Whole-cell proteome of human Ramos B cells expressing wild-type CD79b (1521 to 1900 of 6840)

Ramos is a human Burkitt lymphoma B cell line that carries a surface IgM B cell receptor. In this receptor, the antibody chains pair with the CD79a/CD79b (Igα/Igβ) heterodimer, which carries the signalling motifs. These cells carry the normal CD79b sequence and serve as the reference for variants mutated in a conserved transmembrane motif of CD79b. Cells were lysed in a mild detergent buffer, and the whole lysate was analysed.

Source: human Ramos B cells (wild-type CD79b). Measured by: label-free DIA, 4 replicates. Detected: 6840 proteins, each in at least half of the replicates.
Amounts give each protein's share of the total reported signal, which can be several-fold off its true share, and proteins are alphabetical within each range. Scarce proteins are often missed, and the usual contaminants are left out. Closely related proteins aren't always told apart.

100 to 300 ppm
symbol	description
ACTR1A	Alpha-centractin
ALOX5AP	Arachidonate 5-lipoxygenase activating protein
CKAP5	Cytoskeleton-associated protein 5
CUL2	Cullin-2
HAUS1	HAUS augmin-like complex subunit 1
KDM5C	Lysine-specific demethylase 5C
SEC11C	Signal peptidase complex catalytic subunit SEC11C
SKIC8	Superkiller complex protein 8
SMARCB1	SWI/SNF-related matrix-associated actin-dependent regulator of chromatin subfamily B member 1

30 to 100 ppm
symbol	name
AAR2	Protein AAR2 homolog
AASDHPPT	L-aminoadipate-semialdehyde dehydrogenase-phosphopantetheinyl transferase
ACAD8	Isobutyryl-CoA dehydrogenase, mitochondrial
ACAP1	Arf-GAP with coiled-coil, ANK repeat and PH domain-containing protein 1
ACAP2	Arf-GAP with coiled-coil, ANK repeat and PH domain-containing protein 2
ACO1	Cytoplasmic aconitate hydratase
ACSS1	Acetyl-coenzyme A synthetase 2-like, mitochondrial
ACTL6A	Actin-like protein 6A
ADH5	Alcohol dehydrogenase class-3
ALDH16A1	Aldehyde dehydrogenase family 16 member A1
AP2A2	AP-2 complex subunit alpha-2
AP2M1	AP-2 complex subunit mu
APLP2	Amyloid beta precursor like protein 2
APOBEC3G	DNA dC->dU-editing enzyme APOBEC-3G
ARFIP1	Arfaptin-1
ARHGEF2	Rho guanine nucleotide exchange factor 2
ARL6IP5	PRA1 family protein 3
ARMT1	Damage-control phosphatase ARMT1
ARPC5	Actin-related protein 2/3 complex subunit 5
ASF1A	Histone chaperone ASF1A
ATL2	Atlastin-2
ATP2A3	Sarcoplasmic/endoplasmic reticulum calcium ATPase 3
ATP5PF	ATP synthase peripheral stalk subunit F6, mitochondrial
ATP6V1C1	V-type proton ATPase subunit C 1
ATP6V1E1	V-type proton ATPase subunit E 1
ATP6V1H	V-type proton ATPase subunit H
BAG5	BAG family molecular chaperone regulator 5
BCAT2	Branched-chain-amino-acid aminotransferase, mitochondrial
BCLAF1	Bcl-2-associated transcription factor 1
BRCC3	Lys-63-specific deubiquitinase BRCC36
BZW2	eIF5-mimic protein 1
C11orf98	Uncharacterized protein C11orf98
CCDC12	Coiled-coil domain-containing protein 12
CCDC137	Coiled-coil domain-containing protein 137
CCDC22	Coiled-coil domain-containing protein 22
CCDC25	Coiled-coil domain-containing protein 25
CDK6	Cyclin-dependent kinase 6
CEP41	Centrosomal protein of 41 kDa
CFAP298	Cilia- and flagella-associated protein 298
CHAF1A	Chromatin assembly factor 1 subunit A
CHMP2A	Charged multivesicular body protein 2a
CHMP7	Charged multivesicular body protein 7
CIAPIN1	Anamorsin
CIP2A	Protein CIP2A
CKMT1A	Creatine kinase U-type, mitochondrial
CKS1B	Cyclin-dependent kinases regulatory subunit 1
CLASP1	Cytoplasmic linker associated protein 1
CLASP2	Cytoplasmic linker associated protein 2
CLPB	Mitochondrial disaggregase
CLPP	ATP-dependent Clp protease proteolytic subunit, mitochondrial
CLPTM1L	Lipid scramblase CLPTM1L
CNOT3	CCR4-NOT transcription complex subunit 3
COASY	Bifunctional coenzyme A synthase
COLGALT1	Procollagen galactosyltransferase 1
COPZ1	Coatomer subunit zeta-1
CPSF3	Cleavage and polyadenylation specificity factor subunit 3
CSNK1A1	Casein kinase 1 alpha 1
CSNK2A2	Casein kinase II subunit alpha'
CTH	Cystathionine gamma-lyase
CTNNBL1	Beta-catenin-like protein 1
CUL1	Cullin-1
DARS2	Aspartate--tRNA ligase, mitochondrial
DCAF7	DDB1- and CUL4-associated factor 7
DCAKD	Dephospho-CoA kinase domain-containing protein
DCTN3	Dynactin subunit 3
DDX20	Probable ATP-dependent RNA helicase DDX20
DDX24	ATP-dependent RNA helicase DDX24
DDX39A	ATP-dependent RNA helicase DDX39A
DENR	Density-regulated protein
DEPTOR	DEP domain-containing mTOR-interacting protein
DHFR	Dihydrofolate reductase
DIAPH2	Protein diaphanous homolog 2
DLAT	Dihydrolipoyllysine-residue acetyltransferase component of pyruvate dehydrogenase complex, mitochondrial
DNAJA3	DnaJ homolog subfamily A member 3, mitochondrial
DNAJC2	DnaJ homolog subfamily C member 2
DPP9	Dipeptidyl peptidase 9
E7ENX8	ABC-type antigen peptide transporter
ECH1	Delta(3,5)-Delta(2,4)-dienoyl-CoA isomerase, mitochondrial
ECPAS	Proteasome adapter and scaffold protein ECM29
EEF1E1	Eukaryotic translation elongation factor 1 epsilon-1
EFHD2	EF-hand domain-containing protein D2
EHBP1L1	EH domain-binding protein 1-like protein 1
EIF2B2	Translation initiation factor eIF2B subunit beta
EIF2B3	Translation initiation factor eIF2B subunit gamma
ELP1	Elongator complex protein 1
ELP2	Elongator complex protein 2
EMC3	ER membrane protein complex subunit 3
EML3	Echinoderm microtubule-associated protein-like 3
EML4	Echinoderm microtubule-associated protein-like 4
ENOPH1	Enolase-phosphatase E1
ERAP1	Endoplasmic reticulum aminopeptidase 1
ERC1	ELKS/Rab6-interacting/CAST family member 1
ERG28	Ergosterol biosynthetic protein 28 homolog
FAF1	FAS-associated factor 1
FAM50A	Protein FAM50A
FLII	Protein flightless-1 homolog
FLNA	Filamin-A
FLOT2	Flotillin-2
FXN	Frataxin, mitochondrial
FXR1	RNA-binding protein FXR1
GAB1	GRB2-associated-binding protein 1
GABARAP	Gamma-aminobutyric acid receptor-associated protein
GALNT7	N-acetylgalactosaminyltransferase 7
GCHFR	GTP cyclohydrolase 1 feedback regulatory protein
GCLC	Glutamate--cysteine ligase catalytic subunit
GFM1	Elongation factor G, mitochondrial
GM2A	Ganglioside GM2 activator
GMPR2	GMP reductase 2
GNB4	Guanine nucleotide-binding protein subunit beta-4
GNG5	Guanine nucleotide-binding protein G(I)/G(S)/G(O) subunit gamma-5
GOSR1	Golgi SNAP receptor complex member 1
GPAM	Glycerol-3-phosphate acyltransferase 1, mitochondrial
GPD1L	Glycerol-3-phosphate dehydrogenase 1-like protein
GPRIN1	G protein-regulated inducer of neurite outgrowth 1
GRN	Progranulin
GTF2B	Transcription initiation factor IIB
GYG1	Glycogenin-1
H0YHG0	DnaJ homolog subfamily C member 14
H2BC11	Histone H2B type 1-J
HAGH	Hydroxyacylglutathione hydrolase, mitochondrial
HDAC7	Histone deacetylase 7
HIBCH	3-hydroxyisobutyryl-CoA hydrolase, mitochondrial
HIP1R	Huntingtin-interacting protein 1-related protein
HLA-DPA1	HLA class II histocompatibility antigen, DP alpha 1 chain
HMBS	Porphobilinogen deaminase
HNRNPDL	Heterogeneous nuclear ribonucleoprotein D-like
HNRNPH3	Heterogeneous nuclear ribonucleoprotein H3
HSDL2	Hydroxysteroid dehydrogenase-like protein 2
HSPBP1	Hsp70-binding protein 1
HTT	Huntingtin
IL16	Pro-interleukin-16
IRAK4	Interleukin-1 receptor-associated kinase 4
ISCA1	Iron-sulfur cluster assembly 1 homolog, mitochondrial
ITPK1	Inositol-tetrakisphosphate 1-kinase
KCNAB2	Voltage-gated potassium channel subunit beta-2
KDM1A	Lysine-specific histone demethylase 1A
KGD4	Alpha-ketoglutarate dehydrogenase component 4
KIAA0040	Uncharacterized protein KIAA0040
KIF3A	Kinesin-like protein KIF3A
KLC4	Kinesin light chain 4
KPNA6	Importin subunit alpha-7
KYAT3	Kynurenine--oxoglutarate transaminase 3
LAMTOR1	Ragulator complex protein LAMTOR1
LARP4B	La-related protein 4B
LARP7	La-related protein 7
LAT2	Linker for activation of T-cells family member 2
LDAH	Lipid droplet-associated hydrolase
LIN7C	Protein lin-7 homolog C
LMNB1	Lamin-B1
LRBA	LPS responsive beige-like anchor protein
LTV1	Protein LTV1 homolog
LUC7L3	Luc7-like protein 3
LYAR	Cell growth-regulating nucleolar protein
LYPLA2	Acyl-protein thioesterase 2
MAD2L1	Mitotic spindle assembly checkpoint protein MAD2A
MAP4K1	Mitogen-activated protein kinase kinase kinase kinase 1
MAPK3	Mitogen-activated protein kinase 3
MBLAC2	Acyl-coenzyme A thioesterase MBLAC2
MCCC2	Methylcrotonoyl-CoA carboxylase beta chain, mitochondrial
MDN1	Midasin
MESD	LRP chaperone MESD
METTL16	RNA N(6)-adenosine-methyltransferase METTL16
METTL3	N(6)-adenosine-methyltransferase catalytic subunit METTL3
MICAL1	[F-actin]-monooxygenase MICAL1
MLEC	Malectin
MLH1	DNA mismatch repair protein Mlh1
MMAB	Corrinoid adenosyltransferase MMAB
MMTAG2	Multiple myeloma tumor-associated protein 2
MPC2	Mitochondrial pyruvate carrier 2
MPST	3-mercaptopyruvate sulfurtransferase
MPZL1	Myelin protein zero-like protein 1
MRM1	rRNA methyltransferase 1, mitochondrial
MRPL37	Large ribosomal subunit protein mL37
MRPL4	Large ribosomal subunit protein uL4m
MRPL51	Large ribosomal subunit protein mL51
MRPS11	Small ribosomal subunit protein uS11m
MRPS2	Small ribosomal subunit protein uS2m
MRPS27	Small ribosomal subunit protein mS27
MRPS33	Small ribosomal subunit protein mS33
MRTO4	mRNA turnover protein 4 homolog
MT-CO1	Cytochrome c oxidase subunit 1
MTIF2	Translation initiation factor IF-2, mitochondrial
MTPN	Myotrophin
MVD	Diphosphomevalonate decarboxylase
MX1	Interferon-induced GTP-binding protein Mx1
NAPA	Alpha-soluble NSF attachment protein
NARS2	Asparaginyl-tRNA synthetase
NCAPH	Condensin complex subunit 2
NCBP1	Nuclear cap-binding protein subunit 1
NCBP2AS2	Protein NCBP2AS2
NDRG3	Protein NDRG3
NDUFA11	NADH dehydrogenase [ubiquinone] 1 alpha subcomplex subunit 11
NDUFAF2	NADH dehydrogenase [ubiquinone] 1 alpha subcomplex assembly factor 2
NDUFB11	NADH dehydrogenase [ubiquinone] 1 beta subcomplex subunit 11, mitochondrial
NDUFB8	NADH dehydrogenase [ubiquinone] 1 beta subcomplex subunit 8, mitochondrial
NDUFB9	NADH dehydrogenase [ubiquinone] 1 beta subcomplex subunit 9
NDUFS7	NADH dehydrogenase [ubiquinone] iron-sulfur protein 7, mitochondrial
NECAP2	Adaptin ear-binding coat-associated protein 2
NEK9	Serine/threonine-protein kinase Nek9
NFKB1	Nuclear factor NF-kappa-B p105 subunit
NFKB2	Nuclear factor NF-kappa-B p100 subunit
NIPSNAP2	Protein NipSnap homolog 2
NKRF	NFKB repressing factor
NOA1	Nitric oxide-associated protein 1
NT5C2	Cytosolic purine 5'-nucleotidase
NT5DC1	5'-nucleotidase domain-containing protein 1
NUCB1	Nucleobindin-1
NUCB2	Nucleobindin-2
NUDT19	Acyl-coenzyme A diphosphatase NUDT19
NUDT3	Diphosphoinositol polyphosphate phosphohydrolase 1
NUP214	Nuclear pore complex protein Nup214
NUP98	Nuclear pore complex protein Nup98-Nup96
OGFR	Opioid growth factor receptor
P4HA1	Prolyl 4-hydroxylase subunit alpha-1
PACSIN2	Protein kinase C and casein kinase substrate in neurons protein 2
PAFAH1B2	Platelet-activating factor acetylhydrolase IB subunit alpha2
PAWR	PRKC apoptosis WT1 regulator protein
PCLAF	PCNA-associated factor
PDZRN4	PDZ domain-containing RING finger protein 4
PELP1	Proline-, glutamic acid- and leucine-rich protein 1
PFDN5	Prefoldin subunit 5
PHF6	PHD finger protein 6
PITRM1	Presequence protease, mitochondrial
PLCG1	1-phosphatidylinositol 4,5-bisphosphate phosphodiesterase gamma-1
PLEC	Plectin
PMM2	Phosphomannomutase 2
PMPCA	Mitochondrial-processing peptidase subunit alpha
PMPCB	Mitochondrial-processing peptidase subunit beta
PMS2	Mismatch repair endonuclease PMS2
PNO1	RNA-binding protein PNO1
PNPT1	Polyribonucleotide nucleotidyltransferase 1, mitochondrial
POLA1	DNA polymerase alpha catalytic subunit
POLD1	DNA polymerase delta catalytic subunit
POLD2	DNA polymerase delta subunit 2
POLR1E	DNA-directed RNA polymerase I subunit RPA49
POLR2F	DNA-directed RNA polymerases I, II, and III subunit RPABC2
POR	NADPH--cytochrome P450 reductase
PPIL3	Peptidyl-prolyl cis-trans isomerase-like 3
PPP1R11	E3 ubiquitin-protein ligase PPP1R11
PPP1R18	Phostensin
PPP1R7	Protein phosphatase 1 regulatory subunit 7
PPP2CA	Serine/threonine-protein phosphatase 2A catalytic subunit alpha isoform
PPP2R5A	Serine/threonine-protein phosphatase 2A 56 kDa regulatory subunit alpha isoform
PPP4R2	Serine/threonine-protein phosphatase 4 regulatory subunit 2
PPP6C	Serine/threonine-protein phosphatase 6 catalytic subunit
PPP6R3	Serine/threonine-protein phosphatase 6 regulatory subunit 3
PQBP1	Polyglutamine-binding protein 1
PREP	Prolyl endopeptidase
PRKRA	Interferon-inducible double-stranded RNA-dependent protein kinase activator A
PRPF4	U4/U6 small nuclear ribonucleoprotein Prp4
PRPF6	Pre-mRNA-processing factor 6
PRPSAP1	Phosphoribosyl pyrophosphate synthase-associated protein 1
PSMD4	26S proteasome non-ATPase regulatory subunit 4
PTCD3	Small ribosomal subunit protein mS39
PTMS	Parathymosin
QSOX2	Sulfhydryl oxidase 2
RAB6A	Ras-related protein Rab-6A
RAE1	mRNA export factor RAE1
RALY	RNA-binding protein Raly
RASA4	Ras GTPase-activating protein 4
RAVER1	Ribonucleoprotein, PTB binding 1
RBBP4	Histone-binding protein RBBP4
RBM4	RNA-binding protein 4
RBMX	RNA-binding motif protein, X chromosome
RCSD1	CapZ-interacting protein
RDH14	Retinol dehydrogenase 14
REL	Proto-oncogene c-Rel
RETREG3	Reticulophagy regulator 3
RIOX2	Ribosomal oxygenase 2
RNASEH1	Ribonuclease H1
RNPS1	RNA-binding protein with serine-rich domain 1
RPAP3	RNA polymerase II-associated protein 3
RPL26L1	Ribosomal protein uL24-like
RRAGC	Ras-related GTP-binding protein C
RRBP1	Ribosome-binding protein 1
RRP1B	Ribosomal RNA processing protein 1 homolog B
RWDD1	RWD domain-containing protein 1
SACM1L	Phosphatidylinositol-3-phosphatase SAC1
SAR1B	Small COPII coat GTPase SAR1B
SCARB1	SCARB1 protein
SCFD1	Sec1 family domain-containing protein 1
SCRN2	Secernin-2
SDAD1	Protein SDA1 homolog
SEC13	Protein SEC13 homolog
SEC62	Translocation protein SEC62
SERF2	Small EDRK-rich factor 2
SF3B4	Splicing factor 3B subunit 4
SHMT1	Serine hydroxymethyltransferase, cytosolic
SKA2	Spindle and kinetochore-associated protein 2
SKIC3	Superkiller complex protein 3
SLC12A2	Solute carrier family 12 member 2
SLC25A11	Mitochondrial 2-oxoglutarate/malate carrier protein
SLC25A12	Electrogenic aspartate/glutamate antiporter SLC25A12, mitochondrial
SLC39A14	Metal cation symporter ZIP14
SLC4A1AP	Kanadaptin
SMARCA4	SMARCA4 isoform 2
SMARCA5	SWI/SNF-related matrix-associated actin-dependent regulator of chromatin subfamily A member 5
SMARCC2	SWI/SNF related, matrix associated, actin dependent regulator of chromatin subfamily c member 2
SMARCE1	SWI/SNF-related matrix-associated actin-dependent regulator of chromatin subfamily E member 1
SMIM26	Small integral membrane protein 26
SNX1	Sorting nexin-1
SNX12	Sorting nexin-12
SNX6	Sorting nexin-6
SPC24	Kinetochore protein Spc24
SPDL1	Protein Spindly
SPRYD4	SPRY domain-containing protein 4
SPTBN2	Spectrin beta chain
SRPK1	SRSF protein kinase 1
SSU72	RNA polymerase II subunit A C-terminal domain phosphatase SSU72
STAMBPL1	AMSH-like protease
STAT3	Signal transducer and activator of transcription 3
STIM1	Stromal interaction molecule 1
STT3B	Dolichyl-diphosphooligosaccharide--protein glycosyltransferase subunit STT3B
STX4	Syntaxin-4
STX7	Syntaxin-7
STXBP2	Syntaxin-binding protein 2
SUCLA2	Succinate--CoA ligase [ADP-forming] subunit beta, mitochondrial
SUCLG2	Succinate--CoA ligase [GDP-forming] subunit beta, mitochondrial
SYNGR2	Synaptogyrin-2
TACO1	Translational activator of cytochrome c oxidase 1
TAP1	Antigen peptide transporter 1
TBL1XR1	F-box-like/WD repeat-containing protein TBL1XR1
TCOF1	Treacle protein
TERF2	Telomeric repeat-binding factor 2
THRAP3	Thyroid hormone receptor-associated protein 3
THYN1	Thymocyte nuclear protein 1
TIMM23	Mitochondrial import inner membrane translocase subunit Tim23
TIMM50	Mitochondrial import inner membrane translocase subunit TIM50
TIPRL	TIP41-like protein
TMED3	Transmembrane emp24 domain-containing protein 3
TMEM33	Transmembrane protein 33
TMEM70	Transmembrane protein 70, mitochondrial
TMEM97	Sigma intracellular receptor 2
TMOD3	Tropomodulin-3
TOMM34	Mitochondrial import receptor subunit TOM34
TRA2B	Transformer-2 protein homolog beta
TRAPPC12	Trafficking protein particle complex subunit 12
TRAPPC9	Trafficking protein particle complex subunit 9
TRIM26	Tripartite motif-containing protein 26
TRMT1L	tRNA (guanine(27)-N(2))-dimethyltransferase
TRMT6	tRNA (adenine(58)-N(1))-methyltransferase non-catalytic subunit TRM6
TRMT61A	tRNA (adenine(58)-N(1))-methyltransferase catalytic subunit TRMT61A
TRNT1	CCA tRNA nucleotidyltransferase 1, mitochondrial
TSG101	Tumor susceptibility gene 101 protein
TSR1	Pre-rRNA-processing protein TSR1 homolog
TTC9C	Tetratricopeptide repeat protein 9C
TUBG1	Tubulin gamma-1 chain
TXNDC9	Thioredoxin domain-containing protein 9
TYMS	Thymidylate synthase
UBAP2	Ubiquitin-associated protein 2
UBE2D3	Ubiquitin-conjugating enzyme E2 D3
UBQLN1	Ubiquilin-1
UBXN7	UBX domain-containing protein 7
UCHL5	Ubiquitin carboxyl-terminal hydrolase isozyme L5
UFL1	E3 UFM1-protein ligase 1
USP36	Ubiquitin carboxyl-terminal hydrolase 36
USP47	Ubiquitin carboxyl-terminal hydrolase 47
VMA22	Vacuolar ATPase assembly protein VMA22
VPS13C	Intermembrane lipid transfer protein VPS13C
VPS29	Vacuolar protein sorting-associated protein 29
WAS	Actin nucleation-promoting factor WAS
WBP11	WW domain-binding protein 11
WDHD1	WD repeat and HMG-box DNA-binding protein 1
WDR11	WD repeat-containing protein 11
WDR33	pre-mRNA 3' end processing protein WDR33
WIPF1	WAS/WASL-interacting protein family member 1
YTHDF3	YTH domain-containing family protein 3
ZDHHC5	Palmitoyltransferase ZDHHC5
ZNF574	Zinc finger protein 574
ZNF787	Zinc finger protein 787
ZNF816	Zinc finger protein 816